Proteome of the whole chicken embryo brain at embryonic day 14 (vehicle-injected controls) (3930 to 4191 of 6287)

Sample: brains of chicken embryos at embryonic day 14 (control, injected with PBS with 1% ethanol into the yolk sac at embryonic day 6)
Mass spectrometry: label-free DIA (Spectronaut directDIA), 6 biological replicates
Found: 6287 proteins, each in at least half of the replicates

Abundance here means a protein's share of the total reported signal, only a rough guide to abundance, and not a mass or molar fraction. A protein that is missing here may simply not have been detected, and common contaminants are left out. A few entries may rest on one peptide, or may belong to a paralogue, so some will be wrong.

rank	gene	protein	share (ppm)
3930	RGL4	Ral guanine nucleotide dissociation stimulator	19
3931	THUMPD1	THUMP domain containing 1	19
3932	PRMT3	Protein arginine methyltransferase 3	19
3933	ARFGEF3	ARFGEF family member 3	19
3934	DHRS7	Dehydrogenase/reductase 7	19
3935	PDXDC1	Pyridoxal dependent decarboxylase domain containing 1	19
3936	FXN	Frataxin, mitochondrial	19
3937	ADPRHL2	ADP-ribosylhydrolase like 2	19
3938	CCDC134	Coiled-coil domain containing 134	19
3939	SLC31A1	Copper transport protein	19
3940	CTNNA3	Catenin alpha 3	19
3941	ARHGAP5	Rho GTPase activating protein 5	19
3942	SUPT4H1	Transcription elongation factor SPT4	19
3943	SLC13A3	non-specific serine/threonine protein kinase	19
3944	PRCP	Prolylcarboxypeptidase	19
3945	BAIAP2	Brain-specific angiogenesis inhibitor 1-associated protein 2	19
3946	LAS1L	LAS1 like ribosome biogenesis factor	19
3947	A0A8V0YA04	Protocadherin beta 4	19
3948	OSGIN1	N-terminal EF-hand calcium binding protein 2	19
3949	ATG2A	Autophagy related 2B	19
3950	WWP1	E3 ubiquitin-protein ligase	19
3951	EPHB3	Ephrin type-B receptor 3	19
3952	GM2A	GM2 ganglioside activator	19
3953	PRKAB2	5'-AMP-activated protein kinase beta-2 non-catalytic subunit transcript variant 1	19
3954	ANXA11	Annexin	19
3955	MSMO1	Methylsterol monooxygenase 1	19
3956	JAM2	Junctional adhesion molecule 2	19
3957	NACC2	NACC family member 2	19
3958	XPOT	Exportin-T	19
3959	HBS1L	HBS1-like protein	19
3960	OPA3	Outer mitochondrial membrane lipid metabolism regulator OPA3	19
3961	PTAR1	Protein prenyltransferase alpha subunit repeat containing 1	19
3962	CRNKL1	Crooked neck pre-mRNA splicing factor 1	19
3963	PVALB	Parvalbumin, muscle	19
3964	CBARP	CACN subunit beta associated regulatory protein	19
3965	SLC30A9	Proton-coupled zinc antiporter SLC30A9, mitochondrial	19
3966	SERPING1	Serpin family G member 1	19
3967	G6PC3	Glucose-6-phosphatase catalytic subunit 3	19
3968	RNGTT	mRNA-capping enzyme	19
3969	KCNIP1	Potassium voltage-gated channel interacting protein 1	19
3970	LLGL2	LLGL scribble cell polarity complex component 2	19
3971	UBE2F	NEDD8-conjugating enzyme UBE2F	19
3972	DUSP12	protein-tyrosine-phosphatase	19
3973	LOC107057318	Fat storage inducing transmembrane protein 2	19
3974	SURF1	Surfeit locus protein 1	19
3975	MTIF3	Mitochondrial translational initiation factor 3	19
3976	NXPH1	Neurexophilin	19
3977	ADARB2	Adenosine deaminase RNA specific B2 (inactive)	19
3978	APH1AL	Gamma-secretase subunit APH-1	19
3979	P24787	Vasotocin-neurophysin VT	19
3980	TRIP12	E3 ubiquitin-protein ligase	19
3981	SDC2	Syndecan	19
3982	SMC2	Structural maintenance of chromosomes protein 2	19
3983	PDE4DIP	Phosphodiesterase 4D interacting protein	19
3984	UBR7	Ubiquitin protein ligase E3 component n-recognin 7 (putative)	19
3985	RPAP3	RNA polymerase II-associated protein 3	19
3986	HERC2	HECT-type E3 ubiquitin transferase	19
3987	DACH1	Dachshund family transcription factor 1	19
3988	LOC100858626	Zinc finger AN1-type containing 2B	19
3989	SLC35F6	Solute carrier family 35 member F6	19
3990	TMEM147	BOS complex subunit TMEM147	19
3991	TMEM167A	Protein kish-A	19
3992	ELAPOR1	Endosome-lysosome associated apoptosis and autophagy regulator 1	19
3993	FSTL5	Follistatin like 5	19
3994	GNPDA1	Glucosamine-6-phosphate isomerase	19
3995	A0A8V0WZG3	DH domain-containing protein	19
3996	HAT1	Histone acetyltransferase type B catalytic subunit	19
3997	NGFR	Tumor necrosis factor receptor superfamily member 16	19
3998	NFIX	Nuclear factor 1 X-type	19
3999	SLC25A39	Solute carrier family 25 member 39	18
4000	EIF4EBP1	Eukaryotic translation initiation factor 4E binding protein 1	18
4001	TMEM199	Transmembrane protein 199	18
4002	PLCL2	Phosphoinositide phospholipase C	18
4003	PPP1R8	Protein phosphatase 1 regulatory subunit 8	18
4004	SHMT1	Serine hydroxymethyltransferase	18
4005	CLCC1	Chloride channel CLIC-like protein 1	18
4006	MRAS	Muscle RAS onco homolog	18
4007	IGF2BP2	Insulin like growth factor 2 mRNA binding protein 2	18
4008	TRMT61A	tRNA (adenine(58)-N(1))-methyltransferase catalytic subunit TRMT61A	18
4009	TMEM43	Transmembrane protein 43	18
4010	UBL7	Ubiquitin like 7	18
4011	IMPA2	Inositol-1-monophosphatase	18
4012	EFNB2	Ephrin B2	18
4013	MRPL48	Mitochondrial ribosomal protein L48	18
4014	PSMG4	Proteasome assembly chaperone 4	18
4015	LOC768709	Carboxymuconolactone decarboxylase-like domain-containing protein	18
4016	PRPF3	U4/U6 small nuclear ribonucleoprotein Prp3	18
4017	NTAN1	N-terminal asparagine amidase	18
4018	COQ5	2-methoxy-6-polyprenyl-1,4-benzoquinol methylase, mitochondrial	18
4019	PAAF1	Proteasomal ATPase-associated factor 1	18
4020	ELP3	Elongator complex protein 3	18
4021	TGS1	Trimethylguanosine synthase	18
4022	AGO4	Protein argonaute-4	18
4023	TMEM38A	Trimeric intracellular cation channel type A	18
4024	PI4KB	Phosphatidylinositol 4-kinase beta	18
4025	NADK2	NAD kinase 2, mitochondrial	18
4026	CASP9	Caspase 9	18
4027	ZBTB8OS	Protein archease	18
4028	KDELC1	Protein O-glucosyltransferase 2	18
4029	USP12	Ubiquitin specific peptidase 12	18
4030	NAPRT	Nicotinate phosphoribosyltransferase	18
4031	MAN2C1	alpha-mannosidase	18
4032	TNFAIP8L3	TNF alpha induced protein 8 like 3	18
4033	PPP2R2C	Serine/threonine-protein phosphatase 2A 55 kDa regulatory subunit B	18
4034	SLC38A1	Solute carrier family 38 member 1	18
4035	POLD3	DNA polymerase delta subunit 3	18
4036	PSME4	Proteasome activator subunit 4	18
4037	NMD3	60S ribosomal export protein NMD3	18
4038	ARFGAP3	ADP ribosylation factor GTPase activating protein 3	18
4039	CPTP	Ceramide-1-phosphate transfer protein	18
4040	ZYG11A	Zyg-11 family member B, cell cycle regulator	18
4041	STX2	Syntaxin 2	18
4042	MPPED2	Metallophosphoesterase domain containing 2	18
4043	MZT2B	Mitotic-spindle organizing protein 2B	18
4044	COMMD4	COMM domain containing 4	18
4045	PCYT2	ethanolamine-phosphate cytidylyltransferase	18
4046	ZC3H14	Zinc finger CCCH domain-containing protein 14	18
4047	SMNDC1	Survival motor neuron domain containing 1	18
4048	AES	TLE family member 5, transcriptional modulator	18
4049	SBF2	SET binding factor 2	18
4050	CDH10	Cadherin-10	18
4051	SATB2	DNA-binding protein SATB	18
4052	A0A8V0Y376	Cadherin domain-containing protein	18
4053	UBAC1	Ubiquitin-associated domain-containing protein 1	18
4054	STOM	Stomatin	18
4055	TBL1XR1	Transducin beta like 1 X-linked receptor 1	18
4056	MED30	Mediator of RNA polymerase II transcription subunit 30	18
4057	LUZP2	Leucine zipper protein 2	18
4058	PPP1R2	Protein phosphatase 1 regulatory inhibitor subunit 2	18
4059	ZIC2	Zic family member 2	18
4060	ZNF609	Zinc finger protein 609	18
4061	PTPN12	protein-tyrosine-phosphatase	18
4062	CDKN2AIP	CDKN2A interacting protein	18
4063	MRRFP1	Mitochondrial ribosome recycling factor pseudo 1	18
4064	SCRN2	Secernin 2	18
4065	EIF4E2	Eukaryotic translation initiation factor 4E family member 2	18
4066	MAP7D3	MAP7 domain containing 3	18
4067	PRKCD	Protein kinase C delta type	18
4068	PM20D1	N-fatty-acyl-amino acid synthase/hydrolase PM20D1	18
4069	SIGMAR1	Sigma non-opioid intracellular receptor 1	18
4070	FAM210B	Family with sequence similarity 210 member B	18
4071	UVRAG	UV radiation resistance associated	18
4072	NUDT19	Acyl-coenzyme A diphosphatase NUDT19	18
4073	MDGA1	MAM domain-containing glycosylphosphatidylinositol anchor protein 1	18
4074	CNR1	Cannabinoid receptor	18
4075	MECP2	Methyl-CpG binding protein 2	18
4076	TESK1	Testis associated actin remodelling kinase 1	18
4077	L2HGDH	L-2-hydroxyglutarate dehydrogenase	18
4078	COL3A1	Collagen type III alpha 1 chain	18
4079	GOSR2	Golgi SNAP receptor complex member 2	18
4080	LOC107056278	N-acetyltransferase domain-containing protein	18
4081	MT-ND4	NADH-ubiquinone oxidoreductase chain 4	18
4082	SV2C	Synaptic vesicle glycoprotein 2C	18
4083	ERLEC1	Endoplasmic reticulum lectin	18
4084	ZNF622	Zinc finger protein 622	18
4085	A0A8V0XKA4	ENT domain-containing protein	18
4086	KCTD5	BTB domain-containing protein	18
4087	ACSBG2	Long-chain-fatty-acid--CoA ligase ACSBG2	18
4088	MOSPD1	Motile sperm domain containing 1	18
4089	ABCB6	ATP-binding cassette sub-family B member 6	18
4090	GDA	Guanine deaminase	18
4091	NSUN2	tRNA (cytosine(34)-C(5))-methyltransferase	18
4092	USE1	Vesicle transport protein USE1	18
4093	IGF2R	Insulin like growth factor 2 receptor	18
4094	PSD3	Pleckstrin and Sec7 domain containing 3	18
4095	CYTH3	Cytohesin 3	18
4096	RAB3IP	RAB3A interacting protein	18
4097	F13A1	Coagulation factor XIII A chain	18
4098	NPC1	NPC intracellular cholesterol transporter 1	18
4099	PYCRL	Pyrroline-5-carboxylate reductase	18
4100	TPRG1L	Tumor protein p63 regulated 1 like	18
4101	BCKDK	Protein-serine/threonine kinase	18
4102	TRIM36	RING-type E3 ubiquitin transferase	18
4103	LOC100857197	Uncharacterized protein	18
4104	TSNAX	Translin associated factor X	18
4105	PXMP4	Peroxisomal membrane protein 4	18
4106	KNG1	Kininogen 1	18
4107	STIM1	Stromal interaction molecule 1	18
4108	TACC1	Transforming acidic coiled-coil-containing protein C-terminal domain-containing protein	18
4109	NTNG1	Netrin G1	18
4110	INTS3	Integrator complex subunit 3	18
4111	UBL3	Ubiquitin-like protein	18
4112	XRCC5	X-ray repair cross complementing 5	18
4113	THAP12	THAP domain containing 12	17
4114	FOXK2	Forkhead box K2	17
4115	JAM3	Junctional adhesion molecule 3	17
4116	SCG5	Neuroendocrine protein 7B2	17
4117	AP4M1	AP-4 complex subunit mu-1	17
4118	MICU1	Mitochondrial calcium uptake 1	17
4119	RAPGEF4	Rap guanine nucleotide exchange factor 4	17
4120	PDCD4	Programmed cell death protein 4	17
4121	CDK5R1	Cyclin dependent kinase 5 regulatory subunit 1	17
4122	EIF2D	Eukaryotic translation initiation factor 2D	17
4123	APBB1	Amyloid beta precursor protein binding family B member 1	17
4124	HPF1	Histone PARylation factor 1	17
4125	MGLL	Monoglyceride lipase	17
4126	POLR2I	RNA polymerase II subunit I	17
4127	CDH7	Cadherin-7	17
4128	XRN1	5'-3' exoribonuclease 1	17
4129	C11orf58	Small acidic protein	17
4130	TMEM87B	Transmembrane protein 87A	17
4131	AASS	Aminoadipate-semialdehyde synthase	17
4132	GAB1	GRB2 associated binding protein 1	17
4133	ETNK1	Ethanolamine kinase 1	17
4134	A0A8V0X667	Uncharacterized protein	17
4135	TMED8	Transmembrane p24 trafficking protein family member 8	17
4136	COA6	Cytochrome c oxidase assembly factor 6	17
4137	RWDD1	RWD domain containing 1	17
4138	SLC12A7	Solute carrier family 12 member 7	17
4139	UAP1L1	UDP-N-acetylglucosamine pyrophosphorylase 1 like 1	17
4140	ZFAND6	Zinc finger AN1-type containing 6	17
4141	GADD45GIP1	Large ribosomal subunit protein mL64	17
4142	GOLGA7	Golgin subfamily A member 7	17
4143	TBL2	Transducin beta like 2	17
4144	ENDOG	Endonuclease	17
4145	GPR137C	G protein-coupled receptor 137C	17
4146	KCTD10	Potassium channel tetramerization domain containing 10	17
4147	MRPL42	Large ribosomal subunit protein mL42	17
4148	PRPSAP1	Phosphoribosyl pyrophosphate synthetase associated protein 1	17
4149	AKAP10	A-kinase anchoring protein 10	17
4150	TMEM150C	Transmembrane protein 150C	17
4151	PARVB	Parvin beta	17
4152	CAB39L	Calcium binding protein 39 like	17
4153	LUZP1	Leucine zipper protein 1	17
4154	BCL9	BCL9 transcription coactivator	17
4155	TUBGCP2	Gamma-tubulin complex component	17
4156	SAMD12	Sterile alpha motif domain containing 12	17
4157	ADCYAP1R1	ADCYAP receptor type I	17
4158	AMACR	Alpha-methylacyl-CoA racemase	17
4159	CBR4	Carbonyl reductase 4	17
4160	ESAM	Ig-like domain-containing protein	17
4161	UBE4A	Ubiquitination factor E4A	17
4162	ABCA2	ATP binding cassette subfamily A member 2	17
4163	ZER1	Zyg-11 related cell cycle regulator	17
4164	A0A8V0X9P7	Ig-like domain-containing protein	17
4165	MRPS25	Small ribosomal subunit protein mS25	17
4166	UBE2Q1	Ubiquitin conjugating enzyme E2 Q1	17
4167	RANBP9	RAN binding protein 9	17
4168	CACNA1B	Voltage-dependent N-type calcium channel subunit alpha	17
4169	CORO2A	Coronin	17
4170	CCDC58	Protein MIX23	17
4171	CHCHD1	Coiled-coil-helix-coiled-coil-helix domain containing 1	17
4172	ZNF462	Zinc finger protein 462	17
4173	L3HYPDH	trans-L-3-hydroxyproline dehydratase	17
4174	GULP1	GULP PTB domain containing engulfment adaptor 1	17
4175	HEPACAM	Hepatic and glial cell adhesion molecule	17
4176	ARSB	Arylsulfatase B	17
4177	MPP1	55 kDa erythrocyte membrane protein	17
4178	CDK9	Cyclin-dependent kinase 9	17
4179	PLCH2	Phosphoinositide phospholipase C	17
4180	A0A8V0ZF38	GIT ArfGAP 2	17
4181	MRPL2	Large ribosomal subunit protein uL2	17
4182	SLC7A1	Solute carrier family 7 member 1	17
4183	ELAC2	Zinc phosphodiesterase ELAC protein 2	17
4184	MRPL33	Large ribosomal subunit protein bL33m	17
4185	VRK3	Protein kinase domain-containing protein	17
4186	KCNC1	Potassium voltage-gated channel subfamily C member 1	17
4187	ANK1	Ankyrin 1	17
4188	CELSR3	Cadherin EGF LAG seven-pass G-type receptor 3	17
4189	GRPEL2	GrpE like 2, mitochondrial	17
4190	AHSA2	AHA1, activator of heat shock 90kDa 2 (yeast)	17
4191	RBMS1	RNA binding motif single stranded interacting protein 1	17